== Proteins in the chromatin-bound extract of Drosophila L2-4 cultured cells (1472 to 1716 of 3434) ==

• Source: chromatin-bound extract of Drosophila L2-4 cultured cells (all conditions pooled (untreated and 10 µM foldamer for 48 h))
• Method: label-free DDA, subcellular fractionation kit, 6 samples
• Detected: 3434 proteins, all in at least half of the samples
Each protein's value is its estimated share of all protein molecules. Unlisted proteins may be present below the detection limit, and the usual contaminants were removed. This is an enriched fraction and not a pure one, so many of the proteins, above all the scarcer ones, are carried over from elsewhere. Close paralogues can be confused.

• koi (Klaroid protein) [A0A0B4KEE4]	28 ppm
• shi (Dynamin) [P27619]	28 ppm
• Atg16 (Autophagy-related 16, isoform C) [Q86BR6]	28 ppm
• Syx7 (LD23667p) [Q7K0X9]	28 ppm
• RpL24-like (Probable ribosome biogenesis protein RLP24) [Q9VGN9]	28 ppm, seen in 4 of 6
• Rip11 (Rab11 interacting protein, isoform D) [X2JL40]	28 ppm
• PSMG1 (Proteasome assembly chaperone 1) [Q9VNI4]	28 ppm, seen in 4 of 6
• clone (Titin) [B7Z0I8]	28 ppm
• CG6712 (Probable ribosome production factor 1) [Q9VKB4]	28 ppm, seen in 4 of 6
• COX7A (Cytochrome c oxidase subunit 7A, mitochondrial) [Q9VHS2]	28 ppm
• Ced-12 (Ced-12) [Q9VKB2]	28 ppm
• PPP4R2r (Serine/threonine-protein phosphatase 4 regulatory subunit 2) [Q9W2U4]	28 ppm
• mRpL37 (Large ribosomal subunit protein mL37) [Q9VGW9]	28 ppm
• CG15684 (Oxysterol-binding protein) [A0A0B4JDG2]	28 ppm, seen in 5 of 6
• Nup160 (Nuclear pore complex protein Nup160 homolog) [Q9VKJ3]	27 ppm
• aurB (Aurora kinase B) [Q9VKN7]	27 ppm, seen in 5 of 6
• Akt (RAC serine/threonine-protein kinase) [Q8INB9]	27 ppm
• CSN6 (COP9 signalosome complex subunit 6) [Q9VCY3]	27 ppm
• Atg5 (Autophagy protein 5) [Q9W3R7]	27 ppm
• Rbm13 (Protein MAK16 homolog) [Q9W3B2]	27 ppm, seen in 3 of 6
• row (Relative of woc, isoform C) [A0A0B4KER0]	27 ppm
• Ibf1 (Insulator binding factor 1, isoform A) [Q9VHG5]	27 ppm
• rnh1 (Ribonuclease H1) [A1Z768]	27 ppm
• Aprt (Adenine phosphoribosyltransferase) [P12426]	27 ppm
• ath (ATP-dependent RNA helicase DHX33) [Q9VL25]	27 ppm
• Lon (Lon protease homolog, mitochondrial) [Q7KUT2]	27 ppm
• Gnf1 (Replication factor C subunit 1) [P35600]	27 ppm, seen in 5 of 6
• CG11779-RB (Mitochondrial import inner membrane translocase subunit TIM44) [Q9VDZ8]	27 ppm
• Indy (Protein I'm not dead yet) [Q9VVT2]	27 ppm
• PRL-1 (PRL-1 phosphatase) [O61722]	27 ppm, seen in 5 of 6
• Mbs (Myosin binding subunit, isoform N) [M9NDS8]	27 ppm
• Gmd (GDP-mannose 4,6 dehydratase) [Q9VMW9]	27 ppm
• Pmm45A (Phosphoglucomutase 2a) [A1Z7P1]	27 ppm
• Tango9 (LP09696p) [Q9VGF5]	27 ppm, seen in 5 of 6
• Vha100-2 (V-type proton ATPase subunit a) [Q9VE75]	27 ppm
• Dmel\CG31098 (CHK domain-containing protein) [Q9VBT1]	27 ppm
• Nup205 (Nuclear pore complex protein Nup205) [Q8IQV9]	27 ppm
• EG:140G11.5 (Thioredoxin domain-containing protein 17) [Q9U1K7]	27 ppm, seen in 4 of 6
• Mkk4 (MAP kinase kinase 4, isoform A) [O61444]	27 ppm
• Sec63 (RE14391p) [Q9VS57]	27 ppm
• veli (Protein lin-7 homolog) [Q9VBY7]	27 ppm
• Dmel\CG11030 (FI04466p) [Q9VMM7]	27 ppm
• Fatp (Fatty acid transport protein 1, isoform A) [Q9VKU1]	27 ppm
• Dmel\CG17691 (2-oxoisovalerate dehydrogenase subunit beta, mitochondrial) [Q7PLE6]	27 ppm
• eas (Ethanolamine kinase) [P54352]	27 ppm
• Nup93-2 (Nuclear pore protein) [Q9VFE7]	27 ppm
• C1GalTA (Glycoprotein-N-acetylgalactosamine 3-beta-galactosyltransferase 1) [Q7K237]	27 ppm
• Stoml2 (IP15825p) [Q9W1F7]	27 ppm
• Pp2B-14D (Serine/threonine-protein phosphatase 2B catalytic subunit 2) [Q27889]	27 ppm
• CG12321-RA (Proteasome assembly chaperone 2) [Q9VEC2]	26 ppm, seen in 5 of 6
• Dmel\CG9684 (Veneno) [Q9VHR5]	26 ppm
• Xpac (DNA repair protein complementing XP-A cells homolog) [P28518]	26 ppm
• IntS9 (Integrator complex subunit 9) [Q95TS5]	26 ppm
• Dmel\CG4860 (Short-chain specific acyl-CoA dehydrogenase, mitochondrial) [Q9VGC2]	26 ppm
• CG4364 (Pescadillo homolog) [Q9VL96]	26 ppm, seen in 5 of 6
• vito (Nucleolar protein 12) [Q8SWS7]	26 ppm, seen in 3 of 6
• Art8 (Arginine methyltransferase 8) [Q8SX32]	26 ppm
• Pkn (Protein kinase C) [A0A0B4LEY5]	26 ppm
• aurA (Aurora kinase) [Q9VGF9]	26 ppm
• Dmel\CG7878 (RNA helicase) [Q7K4L8]	26 ppm
• par-6 (LD29223p) [O97111]	26 ppm
• kay (Transcription factor kayak, isoforms D/sro) [A8MPH9]	26 ppm
• Dmel\CG9596 (tRNA (adenine(58)-N(1))-methyltransferase non-catalytic subunit TRM6) [Q8MS69]	26 ppm
• Surf6 (Surfeit locus protein 6 homolog) [Q9VDS6]	26 ppm, seen in 3 of 6
• JIL-1 (Chromosomal serine/threonine-protein kinase JIL-1) [Q9V3I5]	26 ppm, seen in 4 of 6
• gammaSnap1 (Gamma-soluble NSF attachment protein) [Q9U6R9]	26 ppm
• Unr (RNA-binding protein Unr) [B7Z0E2]	26 ppm
• Incenp (Inner centromere protein, isoform A) [Q7JRJ9]	25 ppm, seen in 5 of 6
• CG14100 (rRNA methyltransferase 3, mitochondrial) [Q9VW14]	25 ppm
• pch2 (LD24646p) [Q8SX76]	25 ppm, seen in 5 of 6
• PolD1 (DNA polymerase delta catalytic subunit) [P54358]	25 ppm
• Spt5 (Transcription elongation factor SPT5) [Q9V460]	25 ppm
• mst (Protein misato) [O01939]	25 ppm
• l(2)k14505 (Lethal (2) k14505, isoform A) [Q9VID7]	25 ppm
• ZnT63C (LD22804p) [Q7K3K5]	25 ppm, seen in 5 of 6
• fray (Non-specific serine/threonine protein kinase) [Q7KSD3]	25 ppm, seen in 5 of 6
• kcc (Kazachoc, isoform D) [Q8MLQ5]	25 ppm
• Naprt (Nicotinate phosphoribosyltransferase) [Q9VQX4]	25 ppm
• Snr1 (GH08712p) [Q24090]	25 ppm
• U4-U6-60K (SD09427p) [Q9VVI0]	25 ppm
• CRIF (39S ribosomal protein L59, mitochondrial) [Q9VP13]	25 ppm
• Dmel\CG5290 (FI02004p) [Q9VVM8]	25 ppm
• Kyat (FI04487p) [Q8SXC2]	25 ppm
• ND-B12 (Complex I-B12) [Q9W2E8]	25 ppm, seen in 5 of 6
• Sccpdh1 (AT14148p) [Q9VN86]	25 ppm
• coil (Coilin) [A1Z7A8]	25 ppm
• swm (Zinc finger protein swm) [Q9VIV2]	25 ppm
• CG2200 (Probable alpha-aspartyl dipeptidase) [Q9VYH3]	25 ppm, seen in 5 of 6
• FBpp0074674 (FI21813p1) [Q9VW70]	24 ppm
• r (Multifunctional protein r) [P05990]	24 ppm
• Bap60 (Brahma-associated protein of 60 kDa) [Q9VYG2]	24 ppm
• RpL37A (Large ribosomal subunit protein eL43) [Q9VMU4]	24 ppm, seen in 3 of 6
• Pfdn2 (Probable prefoldin subunit 2) [Q9VTE5]	24 ppm, seen in 5 of 6
• Dmel\CG8578 (LD07988p) [Q9VXN3]	24 ppm
• mip40 (LD06557p) [Q7K159]	24 ppm, seen in 5 of 6
• icln (Methylosome subunit pICln) [A1ZAW5]	24 ppm, seen in 4 of 6
• CG1440-RC (Bleomycin hydrolase) [Q9W3F6]	24 ppm
• Art3 (Arginine methyltransferase 3, isoform A) [Q9VFB3]	24 ppm
• Cdk12 (Cyclin-dependent kinase 12) [Q9VP22]	24 ppm
• HP5 (Heterochromatin protein 5, isoform B) [Q9VYY7]	24 ppm, seen in 4 of 6
• Spn42Dc (Serpin 42Dc, isoform A) [A1Z6R4]	24 ppm, seen in 5 of 6
• Tom20 (LD34461p) [Q95RF6]	24 ppm
• mRpL18 (Large ribosomal subunit protein uL18m) [Q7JVK1]	24 ppm
• sau (Golgi phosphoprotein 3 homolog sauron) [Q9VQ93]	24 ppm, seen in 5 of 6
• wuho (tRNA (guanine-N(7)-)-methyltransferase non-catalytic subunit wuho) [Q9W415]	24 ppm, seen in 5 of 6
• Ufd1 (Ubiquitin fusion degradation protein 1 homolog) [Q9VTF9]	24 ppm
• vls (Protein valois) [Q9VIP8]	24 ppm
• Dpit47 (DNA polymerase interacting tetratricopeptide repeat-containing, protein of 47 kDa) [A1Z6M6]	24 ppm
• how (Protein held out wings) [O01367]	24 ppm
• SP2637 (N-terminal amidohydrolase 1, isoform C) [Q7KIS4]	24 ppm, seen in 4 of 6
• dMEMO (Protein MEMO1) [Q9VG04]	24 ppm
• Ski6 (FI07225p) [Q9VK19]	24 ppm
• GCS1 (Glucosidase 1, isoform B) [Q9VZ04]	24 ppm
• Pdcd4 (Programmed cell death protein 4) [Q9VY91]	24 ppm
• Galphao (G protein alpha o subunit) [P16378]	24 ppm
• Dmel\CG13850 (GH07286p) [Q9VD14]	24 ppm
• Dmel\CG6638 (Butyryl-CoA dehydrogenase) [Q9VSL9]	24 ppm
• Upf1 (Regulator of nonsense transcripts 1 homolog) [Q9VYS3]	24 ppm
• Dmel\CG7275 (DDB1- and CUL4-associated factor 13) [Q9VUN7]	24 ppm
• Acbp1 (Acyl-CoA binding protein 1, isoform A) [Q9VLS4]	23 ppm
• Polr1D (DNA-directed RNA polymerases I and III subunit RPAC2) [Q9VIZ0]	23 ppm, seen in 5 of 6
• Ctf4 (WD repeat-containing protein 55 homolog) [Q494K2]	23 ppm
• Dip-C (Dipeptidase C, isoform A) [Q9VG79]	23 ppm, seen in 4 of 6
• boi (Brother of ihog, isoform B) [Q9W4Y6]	23 ppm
• Prp39 (Pre-mRNA-processing factor 39) [Q7KRW8]	23 ppm
• Syf2 (Pre-mRNA-splicing factor Syf2) [Q9V5Q4]	23 ppm
• Nmda1 (GH12715p) [Q7JR91]	23 ppm
• loj (LD30746p) [Q9VRU2]	23 ppm
• sni (LD36273p) [Q9W3H4]	23 ppm
• PhLP3 (Phosducin-like protein 3) [Q9VGV8]	23 ppm
• Dmel\CG15107 (Regulatory protein zeste) [Q7JW01]	23 ppm, seen in 5 of 6
• Galphaq (G protein alpha q subunit) [P23625]	23 ppm
• fbl (Fumble, isoform B) [Q9VPG5]	23 ppm
• Ankrd49 (Ankyrin repeat domain-containing protein 49) [Q9V3Y0]	23 ppm
• Dmel\CG15012 (GEO04055p1) [Q9VZE2]	23 ppm
• Cg17746 (protein-serine/threonine phosphatase) [Q9VZS1]	23 ppm
• Dmel\CG34163 (Uncharacterized protein, isoform B) [M9PDA5]	23 ppm, seen in 3 of 6
• CG11007 (Thioredoxin-related transmembrane protein 2 homolog) [Q7JW12]	23 ppm
• nemy (Glutaminase) [Q7JQK6]	23 ppm
• lic (Licorne) [O62602]	23 ppm
• alphaSnap (Alpha-soluble NSF attachment protein) [Q23983]	23 ppm
• Dmel\CG1236 (Glyoxylate reductase/hydroxypyruvate reductase) [Q8I725]	23 ppm, seen in 5 of 6
• mei-P26 (Protein meiotic P26) [M9PH32]	23 ppm
• VhaAC39-1 (V-type proton ATPase subunit d 1) [Q9W4P5]	23 ppm
• Mi-2 (Chromodomain-helicase-DNA-binding protein Mi-2 homolog) [O97159]	23 ppm
• ND-23 (NADH dehydrogenase (ubiquinone) 23 kDa subunit) [Q9VF27]	23 ppm
• barc (Barricade, isoform A) [Q7K204]	23 ppm
• Ykt6 (LD34211p) [Q9W3M8]	23 ppm, seen in 3 of 6
• Vps60 (Charged multivesicular body protein 5) [Q9VVI9]	23 ppm
• Hsp23 (Heat shock protein 23) [P02516]	23 ppm
• cid (Histone H3-like centromeric protein cid) [Q9V6Q2]	23 ppm, seen in 4 of 6
• mre11 (Double-strand break repair protein) [Q9XYZ4]	22 ppm
• Dmel\CG10139 (GH05836p) [Q7K5M2]	22 ppm, seen in 5 of 6
• ND-ACP (Acyl carrier protein, mitochondrial) [Q94519]	22 ppm, seen in 5 of 6
• Dmel\CG8993 (GEO01508p1) [Q9W022]	22 ppm, seen in 5 of 6
• Aats-pro (Prolyl-tRNA synthetase) [Q9VZY9]	22 ppm
• Slh (Protein sly1 homolog) [Q24179]	22 ppm
• nst (Phosphoacetylglucosamine mutase) [Q9VTZ4]	22 ppm, seen in 5 of 6
• mEFG1 (Elongation factor G, mitochondrial) [Q9VM33]	22 ppm
• Pxn (Peroxidasin) [Q9VZZ4]	22 ppm
• CG13690 (Ribonuclease H2 subunit A) [Q9VPP5]	22 ppm, seen in 4 of 6
• Art4 (Probable histone-arginine methyltransferase CARMER) [Q9VH48]	22 ppm, seen in 5 of 6
• Kr-h2 (Krueppel homolog 2) [Q9V447]	22 ppm
• Dmel\CG32576 (Uncharacterized protein, isoform A) [Q8IR19]	22 ppm, seen in 3 of 6
• CG3224 (Zinc finger protein 593 homolog) [Q9W3Y0]	22 ppm, seen in 4 of 6
• Mpp6 (GEO07784p1) [Q95PE4]	22 ppm
• CSN4 (COP9 signalosome complex subunit 4) [Q9V345]	22 ppm
• lva (Protein lava lamp) [Q8MSS1]	22 ppm
• Prp40 (LD24714p) [Q9VQK5]	22 ppm, seen in 3 of 6
• Syx13 (LD27581p) [Q9VU45]	22 ppm
• Ns3 (Large subunit GTPase 1 homolog) [Q9W590]	22 ppm, seen in 5 of 6
• Csp (DnaJ homolog subfamily C member 5 homolog) [Q03751]	22 ppm
• Max (Protein max) [P91664]	22 ppm, seen in 3 of 6
• TyrRS-m (Tyrosine--tRNA ligase, mitochondrial) [Q9W107]	22 ppm
• Dmel\CG7789 (3'(2'),5'-bisphosphate nucleotidase 1) [Q9VAG9]	22 ppm
• eIF2B-gamma (Eukaryotic translation initiation factor 2B subunit gamma) [A1ZA22]	22 ppm
• Grx5 (Glutaredoxin-related protein 5, mitochondrial) [Q8SXQ5]	22 ppm, seen in 5 of 6
• CG4951 (Uncharacterized protein CG4951) [A1A708]	22 ppm, seen in 4 of 6
• l(3)72Dn (FI05332p) [Q9VUZ6]	22 ppm
• M1BP (LD30467p) [Q9VHM3]	22 ppm
• Mat89Ba (Nucleolar protein 6) [Q8IH00]	22 ppm
• CG32473-RB (Aminopeptidase) [Q8INH5]	22 ppm
• Patr-1 (Protein associated with topo II related-1, isoform A) [Q9VEN9]	22 ppm
• Ccs (Superoxide dismutase) [E1JH26]	22 ppm, seen in 4 of 6
• Tsr1 (Pre-rRNA-processing protein TSR1 homolog) [Q9VP47]	21 ppm
• Dmel\CG6962 (LD28817p) [Q9VGH0]	21 ppm
• Trs31 (Trafficking protein particle complex subunit 5) [Q7K2Q8]	21 ppm
• Moca-cyp (Moca-cyp, isoform A) [Q9VAW1]	21 ppm, seen in 5 of 6
• tacc (Transforming acidic coiled-coil protein, isoform J) [A0A0B4JCV4]	21 ppm
• Hrd3 (HMG-coA reductase degradation 3, isoform A) [Q9V415]	21 ppm
• Rpp25 (FI09323p) [Q0E9N4]	21 ppm
• Ptcd3 (Small ribosomal subunit protein mS39) [A1Z9A8]	21 ppm
• ATPsynCF6 (ATP synthase-coupling factor 6, mitochondrial) [Q24407]	21 ppm, seen in 5 of 6
• dyn-p25 (Dynactin 5, p25 subunit) [Q9VJQ6]	21 ppm
• wdb (Serine/threonine protein phosphatase 2A regulatory subunit) [Q9VB23]	21 ppm
• Q8MMD3 (Epidermal growth factor receptor pathway substrate clone 15, isoform C)	21 ppm
• SPARC (BM-40) [O97365]	21 ppm
• anon-37B-2 (Calcium load-activated calcium channel) [Q9VJ11]	21 ppm, seen in 4 of 6
• gammaTub23C (Tubulin gamma-1 chain) [P23257]	21 ppm
• PrBP (Probable cGMP 3',5'-cyclic phosphodiesterase subunit delta) [Q9VLJ0]	21 ppm
• Dmel\CG9018 (Uncharacterized protein, isoform A) [Q9W039]	21 ppm
• eIF5B (Eukaryotic translation initiation factor 5B) [Q9VZP5]	21 ppm, seen in 5 of 6
• Steep1 (STING ER exit protein) [Q9V412]	21 ppm, seen in 5 of 6
• mRpS4 (U3 small nucleolar ribonucleoprotein protein IMP3) [Q7JZ53]	21 ppm, seen in 3 of 6
• Ate1 (Arginyl-tRNA--protein transferase 1) [A0A0B4KFD5]	21 ppm, seen in 3 of 6
• mRpL15 (39S ribosomal protein L15, mitochondrial) [Q9VPF6]	21 ppm
• Mic26-27 (MICOS complex subunit) [Q9VEY5]	21 ppm
• 15010468 (Haloacid dehalogenase-like hydrolase domain-containing protein 2) [Q9VLM9]	21 ppm, seen in 4 of 6
• RfC3 (Replication factor C subunit 3) [Q9VKW3]	21 ppm
• Prp3 (Precursor RNA processing 3, isoform A) [Q9VW52]	21 ppm, seen in 5 of 6
• Dmel\CG9799 (WD repeat-containing protein 55 homolog) [Q9VFV8]	21 ppm
• SMC1 (Structural maintenance of chromosomes protein) [Q9VCD8]	21 ppm, seen in 5 of 6
• wcd (U3 small nucleolar RNA-associated protein 18 homolog) [Q9V7P1]	21 ppm, seen in 3 of 6
• D2hgdh (D-2-hydroxyglutarate dehydrogenase, mitochondrial) [Q7K511]	21 ppm
• eIF2B-delta (Eukaryotic translation initiation factor 2B subunit delta, isoform B) [Q0E8X6]	21 ppm
• Men-b (Malic enzyme) [Q9VB69]	21 ppm
• Ufl1 (E3 UFM1-protein ligase 1 homolog) [Q9VI55]	21 ppm
• Dmel\CG12567 (LD01937p) [Q7PLS1]	21 ppm
• sun (Protein stunted) [Q9VXN2]	21 ppm, seen in 3 of 6
• Bet3 (Trafficking protein particle complex subunit) [Q9VSY8]	20 ppm
• Dmel\CG33217 (RE15216p) [Q8MS38]	20 ppm
• Dmel\CG3223 (GH08043p) [Q9VHX2]	20 ppm, seen in 4 of 6
• pins (LD33695p) [Q9VB22]	20 ppm
• thoc6 (THO complex subunit 6) [Q9VTV1]	20 ppm
• cyri (GH09096p) [Q7K1H0]	20 ppm
• l(2)05287 (FI12406p) [Q9VIG1]	20 ppm
• anon-WO0172774.24 (UBX domain-containing protein 4) [Q9Y114]	20 ppm
• Crk (Adapter molecule Crk) [Q9XYM0]	20 ppm, seen in 4 of 6
• Dmel\CG11964 (LD41978p) [Q9VHJ7]	20 ppm
• Top1 (DNA topoisomerase 1) [P30189]	20 ppm
• Dmel\CG1635 (LD44914p) [Q95TK5]	20 ppm
• tzn (Tenzing norgay, isoform B) [Q9I7P8]	20 ppm, seen in 5 of 6
• PP2A-B (Serine/threonine protein phosphatase 2A regulatory subunit) [Q8IN90]	20 ppm
• Hem (Membrane-associated protein Hem) [P55162]	20 ppm
• Dmel\CG11586 (LD44732p) [Q9VZF0]	20 ppm
• Non1 (Nucleolar GTP-binding protein 1) [Q9V411]	20 ppm, seen in 5 of 6
• Frl (Formin-like protein) [Q9VUC6]	20 ppm
• tum (Rac GTPase-activating protein 1) [A1Z9I5]	20 ppm, seen in 5 of 6
• CDC40 (Pre-mRNA-processing factor 17) [Q9VD52]	20 ppm, seen in 4 of 6
• Zip99C (Zinc transporter ZIP13 homolog) [Q9VAF0]	20 ppm
• Cdk5 (Cyclin-dependent kinase 5 homolog) [P48609]	20 ppm
• barr (Condensin complex subunit 2) [Q9VIP9]	20 ppm, seen in 5 of 6
• Rrp46 (FI06805p) [Q9VGZ2]	20 ppm
• Sac1 (Phosphatidylinositol-3-phosphatase SAC1) [Q9W0I6]	20 ppm
• Lrpprc2 (EG:BACN32G11.3 protein) [Q9W592]	20 ppm